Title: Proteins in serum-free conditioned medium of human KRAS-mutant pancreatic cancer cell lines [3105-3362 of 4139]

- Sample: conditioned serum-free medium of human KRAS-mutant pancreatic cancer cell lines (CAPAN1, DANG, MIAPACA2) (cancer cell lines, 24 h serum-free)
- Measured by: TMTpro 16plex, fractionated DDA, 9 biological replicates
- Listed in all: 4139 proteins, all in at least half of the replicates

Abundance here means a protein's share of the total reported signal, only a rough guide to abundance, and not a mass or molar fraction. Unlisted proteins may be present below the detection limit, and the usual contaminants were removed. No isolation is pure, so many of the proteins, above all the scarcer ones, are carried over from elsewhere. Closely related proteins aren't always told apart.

- KIF5A — 29 ppm, seen in 6 of 9
- MMP11 — 29 ppm
- RAD1 — 29 ppm
- TBCC — 29 ppm
- VTI1A — 29 ppm
- ADISSP — 29 ppm
- RIC8A — 29 ppm
- DYNLT1 — 28 ppm
- TIA1 — 28 ppm
- ISCU — 28 ppm, seen in 6 of 9
- ARG1 — 28 ppm
- MAN1A2 — 28 ppm
- PCDH7 — 28 ppm
- LPXN — 28 ppm
- TNIK — 28 ppm
- SNRNP27 — 28 ppm
- GCHFR — 28 ppm
- RFC4 — 28 ppm
- LEO1 — 28 ppm
- FAS — 28 ppm
- BRD3 — 28 ppm
- DDX19B — 28 ppm, seen in 6 of 9
- KIF15 — 28 ppm, seen in 6 of 9
- FRYL — 28 ppm
- LCMT1 — 28 ppm
- TAX1BP3 — 28 ppm
- MANSC1 — 28 ppm
- NFKB1 — 28 ppm
- RBPJ — 28 ppm, seen in 6 of 9
- YTHDC1 — 28 ppm
- C1orf198 — 28 ppm
- BCHE — 28 ppm
- NDUFS1 — 28 ppm, seen in 6 of 9
- NEFM — 28 ppm
- DPYD — 28 ppm
- WBP4 — 28 ppm
- ZNF598 — 28 ppm
- HLA-B — 28 ppm
- ACSL4 — 28 ppm
- CD14 — 28 ppm
- SPTY2D1 — 28 ppm
- MAP4K4 — 28 ppm
- PRKAG2 — 28 ppm
- BABAM2 — 28 ppm
- LYN — 28 ppm
- NPTXR — 27 ppm
- RGMB — 27 ppm
- RAVER1 — 27 ppm
- PPT2 — 27 ppm
- SUGP2 — 27 ppm
- VPS37C — 27 ppm
- YIPF3 — 27 ppm
- (Bos taurus) 47 kDa protein (ENSEMBL:ENSBTAP00000024462) — 27 ppm
- TOM1L1 — 27 ppm
- CEP43 — 27 ppm
- H6PD — 27 ppm
- TYMP — 27 ppm
- MORC2 — 27 ppm, seen in 6 of 9
- LAMTOR5 — 27 ppm
- YY1 — 27 ppm
- FNBP4 — 27 ppm, seen in 6 of 9
- BPHL — 27 ppm
- ATP5PD — 27 ppm
- SMARCB1 — 27 ppm
- BRIX1 — 27 ppm
- ARFGAP3 — 27 ppm
- NDUFA8 — 27 ppm
- MKLN1 — 27 ppm
- POLDIP2 — 27 ppm
- PHKA1 — 27 ppm, seen in 6 of 9
- DUS3L — 27 ppm
- ARL6IP4 — 27 ppm
- SAR1A — 27 ppm
- RNF25 — 27 ppm
- RNPS1 — 27 ppm
- FLYWCH2 — 27 ppm
- LYPD3 — 27 ppm
- C12orf57 — 27 ppm
- XPO4 — 27 ppm
- MZT2B — 26 ppm
- CACHD1 — 26 ppm, seen in 6 of 9
- CIT — 26 ppm, seen in 6 of 9
- NUDT2 — 26 ppm
- WASHC2A — 26 ppm
- ITCH — 26 ppm
- LRP5 — 26 ppm
- TRAPPC4 — 26 ppm
- FAM98A — 26 ppm
- FRG1 — 26 ppm
- CIAO2A — 26 ppm
- GRK2 — 26 ppm
- KLK8 — 26 ppm, seen in 6 of 9
- SLC25A5 — 26 ppm
- TLK1 — 26 ppm, seen in 6 of 9
- PACS1 — 26 ppm
- SSNA1 — 26 ppm
- CUSTOS — 26 ppm, seen in 6 of 9
- TNFRSF19 — 26 ppm
- MMP15 — 26 ppm
- NEDD4L — 26 ppm
- LAMTOR2 — 26 ppm
- RNF214 — 26 ppm
- NOPCHAP1 — 26 ppm
- QTRT1 — 26 ppm
- ZBTB8OS — 26 ppm
- SUCLA2 — 26 ppm
- CASP3 — 26 ppm
- POLR1F — 26 ppm, seen in 6 of 9
- ZFP91 — 26 ppm
- SPINK1 — 25 ppm
- NUP43 — 25 ppm, seen in 6 of 9
- CDK7 — 25 ppm
- TOM1 — 25 ppm
- AKT2 — 25 ppm
- EIF4G3 — 25 ppm, seen in 7 of 9
- CD320 — 25 ppm
- CYB5B — 25 ppm
- HIP1R — 25 ppm
- SPC25 — 25 ppm, seen in 6 of 9
- NIT1 — 25 ppm
- CHST10 — 25 ppm
- CIAO2B — 25 ppm
- RAB8A — 25 ppm
- COX19 — 25 ppm, seen in 6 of 9
- PPP1R12C — 25 ppm
- PIK3R4 — 25 ppm
- DSC2 — 25 ppm
- RSRC2 — 25 ppm
- BRD4 — 25 ppm
- CIB1 — 25 ppm
- WBP2 — 25 ppm, seen in 6 of 9
- AKAP1 — 25 ppm
- INTS13 — 25 ppm
- CTBP1 — 25 ppm, seen in 6 of 9
- SOD3 — 25 ppm
- COIL — 25 ppm
- GNA11 — 25 ppm
- EXOC4 — 25 ppm
- RIPK1 — 25 ppm
- MITD1 — 25 ppm
- TOR1AIP2 — 25 ppm
- GNL1 — 25 ppm
- C11orf68 — 24 ppm
- MMS19 — 24 ppm
- MGMT — 24 ppm
- PPP1R13L — 24 ppm, seen in 6 of 9
- BST1 — 24 ppm
- UBE4A — 24 ppm
- PAXX — 24 ppm, seen in 6 of 9
- NECTIN4 — 24 ppm
- PGAM1 — 24 ppm
- PIGR — 24 ppm
- METTL1 — 24 ppm
- SCG5 — 24 ppm
- PRKCI — 24 ppm
- SLC44A2 — 24 ppm, seen in 6 of 9
- DCBLD1 — 24 ppm
- MPHOSPH8 — 24 ppm
- H2BC26 — 24 ppm
- STRIP1 — 24 ppm
- CUTC — 24 ppm
- NHSL3 — 24 ppm, seen in 6 of 9
- STIM1 — 24 ppm
- GPATCH11 — 24 ppm
- CHURC1 — 24 ppm
- VPS50 — 24 ppm
- ENAM — 24 ppm
- DAB2 — 24 ppm, seen in 6 of 9
- RNF114 — 23 ppm
- CDCA8 — 23 ppm
- GOLGA2 — 23 ppm
- POM121C — 23 ppm, seen in 6 of 9
- RPS4Y1 — 23 ppm
- CCDC93 — 23 ppm
- SLC4A7 — 23 ppm, seen in 6 of 9
- BUD13 — 23 ppm
- SEH1L — 23 ppm
- FIBP — 23 ppm
- CHCHD3 — 23 ppm, seen in 6 of 9
- AFAP1 — 23 ppm, seen in 6 of 9
- HMG20A — 23 ppm, seen in 6 of 9
- FAM114A2 — 23 ppm
- ZNF428 — 23 ppm
- WAPL — 23 ppm, seen in 6 of 9
- HNMT — 23 ppm, seen in 6 of 9
- CIP2A — 23 ppm
- MINDY3 — 23 ppm
- CBL — 23 ppm
- SIRT5 — 23 ppm
- MAPRE2 — 23 ppm
- CHTOP — 23 ppm
- POLD2 — 23 ppm
- C11orf98 — 23 ppm
- DIS3L2 — 23 ppm
- UBE2B — 23 ppm
- SEC14L2 — 23 ppm, seen in 6 of 9
- UBE2L5 — 23 ppm
- COL5A3 — 23 ppm
- SEC61B — 23 ppm
- CDKN2AIPNL — 23 ppm, seen in 6 of 9
- CTNNBIP1 — 23 ppm
- RAB5A — 23 ppm
- DLK2 — 22 ppm
- MARK2 — 22 ppm
- CHRAC1 — 22 ppm
- TSC22D4 — 22 ppm
- SECTM1 — 22 ppm, seen in 6 of 9
- DHX8 — 22 ppm
- PPIG — 22 ppm
- PTGDS — 22 ppm
- TMEM237 — 22 ppm
- PNO1 — 22 ppm
- IFIT3 — 22 ppm
- CRLF3 — 22 ppm
- POLR2F — 22 ppm
- REXO4 — 22 ppm, seen in 6 of 9
- KIAA0319L — 22 ppm, seen in 6 of 9
- SEC24B — 22 ppm
- COMP — 22 ppm
- SDSL — 22 ppm
- DCAF8 — 22 ppm, seen in 6 of 9
- ZGPAT — 22 ppm, seen in 6 of 9
- NRG1 — 22 ppm
- NUP54 — 22 ppm
- ARFGEF1 — 22 ppm, seen in 6 of 9
- Uncharacterized protein FLJ45252 (Q6ZSR9) — 22 ppm
- NDUFA2 — 22 ppm
- TSTD1 — 22 ppm
- MVB12A — 22 ppm
- ARL6IP5 — 22 ppm, seen in 6 of 9
- MANEA — 22 ppm
- PPAN — 22 ppm
- FDFT1 — 22 ppm
- FLRT3 — 22 ppm
- SRP19 — 22 ppm
- ARSB — 22 ppm
- S100A8 — 22 ppm
- ITM2C — 22 ppm, seen in 6 of 9
- SRC — 22 ppm
- IL27RA — 22 ppm
- CDC123 — 22 ppm, seen in 6 of 9
- PRIM2 — 22 ppm
- RHOG — 22 ppm
- SCARB2 — 21 ppm
- CENPF — 21 ppm, seen in 6 of 9
- ARMC10 — 21 ppm
- PIK3IP1 — 21 ppm
- MFAP2 — 21 ppm
- MAK16 — 21 ppm
- GCA — 21 ppm
- ABRACL — 21 ppm
- RANBP9 — 21 ppm
- BCL2L1 — 21 ppm
- ISCA2 — 21 ppm
- GEMIN4 — 21 ppm
- SP1 — 21 ppm
- EHMT1 — 21 ppm
- PHF3 — 21 ppm